## Proteome of Saccharomyces cerevisiae after 1 h of glucose withdrawal compared with growth on glucose

Haploid budding yeast growing exponentially in glucose-containing synthetic medium were washed into the same medium without glucose and harvested one hour later. They are compared with cells still growing on glucose. Glucose loss rapidly halts growth and starts the remodelling that leads to quiescence.

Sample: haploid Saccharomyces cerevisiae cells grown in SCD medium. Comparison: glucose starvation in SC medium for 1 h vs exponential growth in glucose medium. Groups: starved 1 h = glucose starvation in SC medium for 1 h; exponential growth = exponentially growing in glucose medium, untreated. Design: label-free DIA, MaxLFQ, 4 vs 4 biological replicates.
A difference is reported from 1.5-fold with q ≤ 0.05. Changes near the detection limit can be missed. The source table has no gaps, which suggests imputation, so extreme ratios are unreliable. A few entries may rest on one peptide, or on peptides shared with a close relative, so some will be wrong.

Of 3308 proteins compared, 10 were higher and 27 lower in “starved 1 h” than in “exponential growth”.

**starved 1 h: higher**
symbol	accession	protein name	fold change	same direction in	q
PIR3	PIR3		4.7-fold	4/4	0.01
HSP30	P25619	30 kDa heat shock protein	4.2-fold	4/4	0.02
BTN2	P53286	Protein BTN2	3.8-fold	4/4	0.03
ZRT1	P32804	Zinc-regulated transporter 1	3.6-fold	4/4	0.007
ARO10	Q06408	Transaminated amino acid decarboxylase	2-fold	4/4	0.03
SUR1	P33300	Mannosyl phosphorylinositol ceramide synthase SUR1	1.8-fold	4/4	0.05
TPO4	Q12256	Polyamine transporter 4	1.8-fold	4/4	0.009
PDR12	Q02785	ATP-dependent permease PDR12	1.6-fold	4/4	0.01
DUR1	DUR1		1.6-fold	4/4	0.02
FET3	P38993	Iron transport multicopper oxidase FET3	1.5-fold	4/4	0.01

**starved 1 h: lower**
gene	protein id	fold change	same direction in	q
SSA4	P22202	5.3-fold	4/4	0.003
IMD2	P38697	3.1-fold	4/4	0.003
MLF3	P32047	3-fold	4/4	0.01
HSP26	P15992	2.9-fold	4/4	0.04
TDH1	P00360	2.7-fold	4/4	0.04
YNR034W-A	Q3E841	2.7-fold	4/4	0.04
YPR127W	Q06494	2.5-fold	4/4	0.002
SPE1	P08432	2.3-fold	4/4	0.003
GCY1	P14065	2.2-fold	4/4	0.01
CAF20	CAF20	2.1-fold	4/4	0.04
NQM1	P53228	2.1-fold	4/4	0.003
STE6	P12866	1.9-fold	4/4	0.003
FUI1	P38196	1.9-fold	4/4	0.01
YMR090W	Q04304	1.9-fold	4/4	0.02
DIP5	P53388	1.8-fold	4/4	0.03
ALD3	P54114	1.8-fold	4/4	0.04
FCY2	P17064	1.8-fold	4/4	0.03
GPH1	P06738	1.8-fold	4/4	0.02
DRE2	DRE2	1.7-fold	4/4	0.02
HSP42	Q12329	1.7-fold	4/4	0.03
MSC1	Q03104	1.7-fold	4/4	0.04
TOD6	P34219	1.6-fold	4/4	0.03
RTN2	Q12443	1.5-fold	4/4	0.01
GDS1	P41913	1.5-fold	4/4	0.04
DOT6	P40059	1.5-fold	4/4	0.04
YJL049W	P47048	1.5-fold	4/4	0.05
HSP104	P31539	1.5-fold	4/4	0.01

Several chaperones and stress-responsive enzymes (SSA4, HSP26, HSP42, HSP104, TDH1, GPH1) are lower after an hour without glucose, while HSP30, BTN2 and the cell wall protein PIR3 rise.